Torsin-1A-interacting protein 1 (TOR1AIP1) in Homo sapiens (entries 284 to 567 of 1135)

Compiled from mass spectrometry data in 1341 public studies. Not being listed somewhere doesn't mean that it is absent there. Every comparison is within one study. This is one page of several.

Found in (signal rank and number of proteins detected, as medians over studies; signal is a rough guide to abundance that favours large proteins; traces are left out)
- bone marrow leukemic blasts: #700 of 2200 (1 study)
- AC16 cells (Homo sapiens with Severe acute respiratory syndrome coronavirus 2): #990 of 4400 (1 study)
- skull bone marrow: #990 of 4300 (1 study)
- NCM460 cells: #550 of 1300 (1 study)
- HepAD38 cells: #1000 of 4400 (1 study)
- liver sinusoidal endothelial cells: #1200 of 6800 (1 study)
- T2 cells: #1000 of 4700 (1 study)
- Jurkat cells: #1200 of 5900 (16 studies, middle half 990 to 1400)
- SET-2 cells: #1200 of 5900 (1 study)
- lung tumor: #1100 of 4700 (5 studies, 740 to 1600)
- HPNE cells: #1100 of 4900 (1 study)
- prostate cancer organoids: #1300 of 7100 (1 study)
- kidney tubules: #1100 of 5000 (1 study)
- bronchial epithelial cells: #930 of 3700 (3 studies, 630 to 1100)
- MCF10A cells: #1200 of 5600 (9 studies, middle half 1100 to 1400)
- BT-20 cells: #1200 of 6000 (2 studies, 800 to 1600)
- MDA-MB-231 cells: #1000 of 4500 (35 studies, middle half 880 to 1400)
- pancreatic stroma: #1100 of 5300 (1 study)
- iPSC-derived retinal pigment epithelium: #1300 of 7600 (1 study)
- PNT1A cells: #1100 of 5300 (1 study)
- brown adipocytes: #850 of 3100 (1 study)
- synovial fibroblasts: #990 of 4100 (2 studies, 960 to 1000)
- melanoma tumor: #810 of 2700 (1 study)
- kidney tubulointerstitium: #1300 of 6800 (1 study)
- myoblasts (Homo sapiens with Zika virus): #890 of 3300 (1 study)
- melanoma: #1300 of 7300 (3 studies, 1200 to 4800)
- activated CD4+ T cells: #910 of 3400 (1 study)
- exocrine pancreas: #1200 of 5800 (2 studies, 930 to 1400)
- UT-7 cells: #1200 of 5900 (1 study)
- placental villi (Homo sapiens with Zika virus): #890 of 3200 (1 study)
- U937 cells: #1200 of 5400 (6 studies, 820 to 1800)
- HFFF-TERT fibroblasts (Homo sapiens with Human betaherpesvirus 5): #1300 of 7000 (2 studies, 970 to 1700)
- myoblasts: #920 of 3400 (1 study)
- head and neck squamous cell carcinoma tumor: #1500 of 9200 (1 study)
- HSC-6 cells: #900 of 3200 (1 study)
- EGI-1 cells: #1200 of 5800 (1 study)
- dermal fibroblasts: #1200 of 5300 (10 studies, middle half 670 to 1300)
- iPSC-derived cardiac cells: #1300 of 6800 (1 study)
- NCI-H292 cells: #720 of 2000 (1 study)
- osteosarcoma cells: #1400 of 7100 (1 study)
- urinary bladder: #890 of 3100 (2 studies, 880 to 900)
- leukocytes: #480 of 880 (1 study)
- MIA PaCa-2 cells: #1200 of 5200 (12 studies, middle half 940 to 1300)
- pancreatic tumor: #1100 of 5100 (4 studies, 1000 to 1500)
- A549-ACE2 cells (Homo sapiens with Severe acute respiratory syndrome coronavirus 2): #1200 of 5700 (3 studies, 420 to 1600)
- liver metastasis: #1400 of 7000 (1 study)
- trophectoderm stem cells: #880 of 3000 (1 study)
- fibroblasts (Homo sapiens with Murine respirovirus): #1400 of 7300 (1 study)
- keratinocytes: #1000 of 4100 (6 studies, 730 to 1800)
- Tig120 fibroblasts: #950 of 3500 (1 study)
- microglia: #1400 of 7200 (1 study)
- RMG-1 cells: #820 of 2500 (1 study)
- mesenchymal stem cells: #1100 of 4800 (4 studies, 1000 to 1500)
- T24 cells: #1300 of 6400 (2 studies, 1100 to 1500)
- skin fibroblasts: #1000 of 4100 (9 studies, middle half 920 to 1200)
- monocyte-derived macrophages: #1000 of 3900 (10 studies, middle half 750 to 1100)
- monocyte-derived mature dendritic cells (Homo sapiens with Human alphaherpesvirus 2): #1000 of 3900 (1 study)
- SH-SY5Y cells: #1400 of 7300 (14 studies, middle half 1200 to 1600)
- SK-N-BE(2) cells (Homo sapiens with Human alphaherpesvirus 3): #1200 of 5600 (1 study)
- placental villi: #930 of 3200 (1 study)
- MO3.13 cells: #810 of 2400 (2 studies, 380 to 1200)
- differentiated neural progenitor cells: #1300 of 5900 (1 study)
- 22Rv1 cells: #1200 of 5000 (8 studies, middle half 880 to 1400)
- IGROV1 cells: #1200 of 5200 (1 study)
- epidermal keratinocytes: #900 of 2900 (3 studies, 260 to 1800)
- HFFF-TERT fibroblasts: #1400 of 6900 (2 studies, 990 to 1800)
- kidney organoids: #1000 of 3800 (2 studies, 1000 to 1100)
- trophectoderm-like cells: #1500 of 8600 (1 study)
- skeletal muscle myotubes: #970 of 3400 (2 studies, 880 to 1100)
- bone marrow mesenchymal stem cells: #1100 of 4000 (3 studies, 1000 to 1400)
- K029A cells: #1400 of 6600 (1 study)
- HFFF-TERT fibroblasts (Homo sapiens with Vaccinia virus): #1400 of 6900 (2 studies, 980 to 1800)
- SUIT-2.028 cells: #700 of 1700 (1 study)
- OPM-2 cells: #1500 of 8100 (1 study)
- SiHa cells (Homo sapiens with Human papillomavirus type 16): #1100 of 3900 (1 study)
- medulloblastoma: #1500 of 7700 (2 studies, 1300 to 1700)
- MCF-7 cells: #1200 of 4600 (30 studies, middle half 810 to 1500)
- fibroblasts: #1300 of 5700 (6 studies, 890 to 1400)
- MM.1S cells: #1300 of 5600 (8 studies, middle half 830 to 1600)
- HT-29 cells: #1500 of 7500 (5 studies, 760 to 2000)
- KURAMOCHI cells: #1200 of 5100 (1 study)
- metastatic pancreatic ductal adenocarcinoma tumor: #1400 of 7000 (1 study)
- HEL92.1.7 cells: #1300 of 5800 (1 study)
- MDA-MB-468 cells: #1300 of 5600 (5 studies, 980 to 1900)
- HCT116 cells: #1300 of 5400 (32 studies, middle half 1100 to 1500)
- T47D cells: #1200 of 4700 (6 studies, 580 to 2100)
- H292 cells: #710 of 1700 (1 study)
- HepG2 cells: #1300 of 6000 (20 studies, middle half 1100 to 1700)
- A549-ACE2 cells: #1300 of 5700 (3 studies, 420 to 1700)
- dermal lymphatic endothelial cells: #1200 of 4600 (1 study)
- AMO-1 cells: #1300 of 5300 (1 study)
- occipital artery: #1100 of 4200 (1 study)
- GP2d cells: #1400 of 6200 (1 study)
- dentate gyrus: #1200 of 4900 (1 study)
- low-grade serous ovarian carcinoma cell lines: #1300 of 5500 (1 study)
- Ewing sarcoma xenograft tumors (Homo sapiens with Mus musculus): #1300 of 5600 (1 study)
- left atrial appendage: #810 of 2200 (1 study)
- Panc 10.05 cells: #1300 of 5500 (1 study)
- NCH82 cells: #890 of 2600 (1 study)
- ES-2 cells: #1200 of 4800 (1 study)
- Huh7 cells (Homo sapiens with Severe acute respiratory syndrome coronavirus 2): #1300 of 5900 (2 studies, 1300 to 1400)
- meibomian gland carcinoma cells: #1100 of 3800 (1 study)
- umbilical vein endothelial cells: #1300 of 5400 (5 studies, 970 to 1400)
- HBEC3-KT cells: #1200 of 4600 (1 study)
- H441 cells: #1500 of 7600 (3 studies, 800 to 1900)
- nasal epithelium ALI culture: #1200 of 4300 (1 study)
- glomeruli: #1100 of 3800 (2 studies, 960 to 1200)
- SW480 cells: #1500 of 6700 (8 studies, middle half 1100 to 1800)
- MEG-01 cells: #1500 of 7300 (2 studies, 870 to 2200)
- colon cancer cells: #1400 of 6100 (1 study)
- U1 cells (Homo sapiens with Human immunodeficiency virus 1): #1400 of 6400 (1 study)
- gastric tumor tissue immune cells: #720 of 1600 (1 study)
- MNT-1 cells: #1400 of 5800 (2 studies, 1300 to 1400)
- nasal epithelium ALI culture (Homo sapiens with Severe acute respiratory syndrome coronavirus 2): #1200 of 4300 (1 study)
- CHLA-266 cells: #940 of 2700 (1 study)
- amniotic fluid cells: #930 of 2700 (1 study)
- H460 cells: #1200 of 4800 (2 studies, 800 to 1700)
- 293T cells (Homo sapiens with Severe acute respiratory syndrome coronavirus 2): #1600 of 7600 (1 study)
- KM12C cells: #1500 of 6800 (1 study)
- MOLT-4 cells: #1300 of 5600 (2 studies, 1300 to 1400)
- K562 cells: #1400 of 6100 (21 studies, middle half 1100 to 1800)
- neuroblastoma cells: #940 of 2700 (2 studies, 780 to 1100)
- adrenal gland: #1400 of 6300 (3 studies, 700 to 1700)
- EA.hy926 cells: #1600 of 7900 (2 studies, 1500 to 1700)
- Capan-2 cells: #1100 of 3700 (2 studies, 710 to 1500)
- intrahepatic cholangiocarcinoma cell lines: #940 of 2700 (1 study)
- amnion: #830 of 2100 (1 study)
- H226 cells: #1000 of 3100 (1 study)
- HaCaT cells: #1000 of 3200 (8 studies, middle half 910 to 1100)
- skull: #1200 of 4200 (2 studies, 920 to 1400)
- HGEK-16 gingival keratinocytes (Homo sapiens with Aggregatibacter aphrophilus): #1000 of 3300 (1 study)
- cancer-associated fibroblasts: #1500 of 6700 (2 studies, 1400 to 1600)
- NCI-H660 cells: #1800 of 9500 (1 study)
- OVCAR-3 cells: #1600 of 7300 (3 studies, 1400 to 2000)
- LS1034 cells: #1600 of 7900 (1 study)
- breast cell lines: #890 of 2300 (1 study)
- epidermis: #840 of 2100 (2 studies, 660 to 1000)
- colon submucosa/wall: #1000 of 3000 (1 study)
- ovary: #1100 of 3600 (2 studies, 730 to 1500)
- A549 cells (Homo sapiens with Severe acute respiratory syndrome coronavirus 2): #1200 of 4100 (4 studies, 900 to 1400)
- NCI-H2030 cells: #1400 of 5600 (2 studies, 1000 to 1700)
- 92-1 cells: #1000 of 2900 (1 study)
- SD-1 cells: #1400 of 5700 (1 study)
- brainstem organoids: #1000 of 3000 (1 study)
- endothelial cells: #960 of 2700 (2 studies, 620 to 1300)
- tumor pericytes: #1400 of 5600 (1 study)
- cardiac microtissue: #1100 of 3300 (1 study)
- RT-112 cells: #950 of 2600 (1 study)
- HGEK-16 gingival keratinocytes: #1000 of 3100 (1 study)
- HT-1080 cells: #1300 of 5000 (5 studies, 1200 to 2000)
- AsPC-1 cells: #1200 of 4000 (3 studies, 1000 to 2100)
- femoral artery: #1100 of 3600 (1 study)
- ReN-derived astrocytes: #910 of 2300 (1 study)
- CCRF-CEM cells: #1100 of 3600 (1 study)
- colorectal tumor: #1300 of 5100 (4 studies, 840 to 1600)
- glioblastoma cells: #1300 of 5000 (6 studies, 650 to 2900)
- U-87 MG cells: #1600 of 7400 (3 studies, 1500 to 2000)
- Ishikawa cells: #1400 of 5400 (2 studies, 1300 to 1500)
- coronary artery endothelial cells: #1300 of 4700 (3 studies, 990 to 1900)
- Huh7 cells (Homo sapiens with SARS coronavirus): #1500 of 6500 (1 study)
- Ewing sarcoma cells: #1600 of 7300 (1 study)
- carotid atherosclerotic plaque: #1000 of 3000 (2 studies, 760 to 1300)
- HGEK-16 gingival keratinocytes (Homo sapiens with Aggregatibacter actinomycetemcomitans): #1100 of 3300 (1 study)
- carotid artery: #890 of 2200 (1 study)
- IMR-90 cells: #1700 of 7500 (1 study)
- LNCaP cells: #1400 of 5000 (8 studies, middle half 1200 to 1900)
- LS180 cells: #2000 of 11000 (1 study)
- gingival epithelial cells: #650 of 1100 (1 study)
- A673 cells: #1500 of 5900 (2 studies, 1100 to 1900)
- HPAF-II cells: #1000 of 2700 (3 studies, 910 to 1300)
- BT12 cells: #940 of 2400 (1 study)
- mitral valve: #1100 of 3000 (1 study)
- OE19 cells: #1100 of 3200 (1 study)
- A-498 cells: #1400 of 5300 (2 studies, 1300 to 1600)
- HEK293 cells: #1500 of 5900 (48 studies, middle half 1200 to 1900)
- 293T cells: #1400 of 5400 (2 studies, 1300 to 1600)
- N/TERT keratinocytes: #1300 of 4700 (1 study)
- GSC456 glioblastoma stem cells: #1600 of 7000 (1 study)
- HFFF2 cells (Homo sapiens with Human betaherpesvirus 5): #1600 of 6800 (1 study)
- breast: #1300 of 4200 (4 studies, 830 to 2600)
- NBL-S cells: #1200 of 3900 (1 study)
- tonsil: #1200 of 3600 (2 studies, 1000 to 1300)
- H1299 cells: #1700 of 7300 (3 studies, 1100 to 2200)
- SW620 cells: #1600 of 6800 (3 studies, 1600 to 1900)
- SCC-25 cells: #1100 of 3300 (1 study)
- HAP1 cells: #1700 of 7100 (10 studies, middle half 1400 to 2600)
- HGEK-16 gingival keratinocytes (Homo sapiens with Aggregatibacter aphrophilus with Aggregatibacter actinomycetemcomitans): #1100 of 3300 (1 study)
- Merkel cell carcinoma xenograft tumor (Homo sapiens with Mus musculus): #2100 of 11000 (1 study)
- KGN cells: #1300 of 4100 (3 studies, 1200 to 1300)
- pancreatic islets: #1400 of 4700 (3 studies, 900 to 1400)
- SeAx cells: #1200 of 3500 (1 study)
- pancreatic cancer cell lines: #1200 of 3500 (1 study)
- NCI-H23 cells: #1500 of 5400 (2 studies, 1400 to 1500)
- podocytes: #1000 of 2700 (2 studies, 740 to 1300)
- midbrain organoids: #1600 of 6300 (1 study)
- HMEC-1 cells: #1200 of 3300 (1 study)
- H4 neuroglioma cells: #1200 of 3500 (1 study)
- stem cell-derived islets: #1400 of 4700 (1 study)
- BEAS-2B cells: #1500 of 5100 (2 studies, 1400 to 1600)
- lymphoblastoid cells: #1200 of 3600 (2 studies, 950 to 1500)
- HPAC cells: #1600 of 6100 (1 study)
- right atrial appendage: #1300 of 3900 (1 study)
- RS4;11 cells: #1600 of 5800 (1 study)
- urothelial cells (Homo sapiens with BK polyomavirus): #1800 of 7500 (1 study)
- KMS-34 cells: #1400 of 4700 (1 study)
- SK-OV-3 cells: #1300 of 3900 (5 studies, 740 to 1700)
- RPTEC/TERT1 cells: #1200 of 3300 (2 studies, 900 to 1500)
- HFE cells: #840 of 1700 (1 study)
- T-REx-293 cells: #1700 of 7100 (2 studies, 1600 to 1900)
- NCI-H1650 cells: #1200 of 3300 (1 study)
- SK-N-BE(2)-C cells: #1400 of 4700 (1 study)
- U251 cells: #1500 of 5400 (3 studies, 1400 to 2900)
- HFFF2 cells: #1700 of 6700 (1 study)
- urothelial cells: #1800 of 7500 (1 study)
- anterior lens capsule: #1500 of 5500 (1 study)
- iPSC-derived myoblasts: #1600 of 5700 (1 study)
- BJ-5ta cells: #1700 of 6400 (1 study)
- cervical squamous cell carcinoma cells: #1700 of 6300 (1 study)
- prefrontal cortex: #1900 of 8500 (1 study)
- colon mucosa: #1400 of 4600 (2 studies)
- bone marrow stromal stem cells: #1300 of 3700 (1 study)
- pancreatic stellate cells: #1400 of 4200 (1 study)
- kidney cortex: #1200 of 3100 (3 studies, 450 to 1600)
- epithelium overlying fibroblastic foci: #1100 of 2500 (1 study)
- granulosa cells: #1300 of 4000 (4 studies, 900 to 1500)
- astrocytes: #1300 of 4000 (3 studies, 800 to 1400)
- gingival fibroblasts (Homo sapiens with Human alphaherpesvirus 1): #1500 of 5200 (1 study)
- VCaP cells: #1700 of 6300 (2 studies, 1100 to 2200)
- C-28/I2 cells: #1300 of 3800 (1 study)
- GAMG cells: #1800 of 7000 (2 studies, 1600 to 2000)
- glioblastoma tumor: #1200 of 3100 (1 study)
- RC-K8 cells: #1900 of 7800 (1 study)
- left atrium: #1600 of 5300 (1 study)
- circulating osteoprogenitor cells: #1200 of 2900 (1 study)
- foreskin fibroblasts: #1200 of 3000 (3 studies, 590 to 1300)
- enteroids: #1700 of 6300 (1 study)
- glomerulus: #930 of 1800 (4 studies, 820 to 1200)
- LOUCY cells: #1300 of 3600 (1 study)
- NUGC cells: #1000 of 2200 (1 study)
- esophagus: #1500 of 4600 (4 studies, 1400 to 1900)
- CFPAC-1 cells: #1000 of 2300 (1 study)
- NCI-H1568 cells: #1900 of 7200 (1 study)
- H1944 cells: #1100 of 2700 (1 study)
- HEK293T cells: #1600 of 5400 (44 studies, middle half 1100 to 2000)
- paraganglioma: #1300 of 3500 (1 study)
- HEL cells: #1600 of 5500 (1 study)
- QBI-293 cells: #1900 of 7000 (1 study)
- UM-UC-3 cells: #1400 of 4100 (2 studies, 960 to 1900)
- HFF-1 cells: #1500 of 4700 (4 studies, 920 to 2100)
- lymph node: #1000 of 2000 (1 study)
- embryonic stem cells: #1900 of 7100 (6 studies, 1100 to 3800)
- naive pluripotent stem cells: #1500 of 4300 (1 study)
- NT2-D1 cells: #1500 of 4800 (1 study)
- PEO1 cells: #1800 of 6300 (1 study)
- A549-ACE2 cells (Homo sapiens with Severe acute respiratory syndrome-related coronavirus): #1700 of 5700 (1 study)
- neural stem cells: #2000 of 8400 (2 studies, 1800 to 2300)
- HSB-2 cells: #1300 of 3300 (1 study)
- SK-BR-3 cells: #1700 of 5600 (3 studies, 1500 to 1800)
- exocrine pancreas parenchyma: #1700 of 5900 (1 study)
- lung: #1200 of 3100 (9 studies, middle half 1200 to 1500)
- SEM cells: #2000 of 8100 (1 study)
- A431 cells: #1800 of 6200 (4 studies, 1200 to 2600)
- LN-18 cells: #1100 of 2300 (1 study)
- right atrium: #1600 of 5200 (2 studies, 1400 to 1900)
- heart left ventricle: #1900 of 6800 (2 studies, 1800 to 1900)
- nasal mucosa: #1400 of 4000 (1 study)
- SW1463 cells: #2100 of 8600 (1 study)
- kidney: #1400 of 3900 (5 studies, 1300 to 1800)
- lung airway cells: #880 of 1500 (1 study)
- HPB-ALL cells: #1300 of 3200 (1 study)
- MDA-MB-231-LM2 cells: #1700 of 5600 (1 study)
- macrophages: #1400 of 3600 (2 studies, 1200 to 1600)
- U2OS cells: #1600 of 4800 (20 studies, middle half 1300 to 1900)
- ileum: #1400 of 3500 (1 study)
- renal proximal tubular epithelial cells: #2000 of 7500 (1 study)
- MOLT-16 cells: #1400 of 3400 (1 study)
- Expi293F cells: #1400 of 3400 (1 study)
- C3A cells: #1400 of 3400 (1 study)
- gingival crevicular fluid (Homo sapiens with microbial community): #1200 of 2500 (1 study)
- MKL-1 cells (Homo sapiens with Merkel cell polyomavirus): #1500 of 3900 (1 study)
- pancreatic duct-like organoids: #1700 of 5200 (2 studies, 1400 to 1900)
- Mast97 cells: #2200 of 8700 (1 study)
- Caco-2 cells (Homo sapiens with Severe acute respiratory syndrome coronavirus 2): #1700 of 5100 (4 studies, 1500 to 2100)
- NCI-H1975 cells: #1700 of 5500 (2 studies, 1000 to 2500)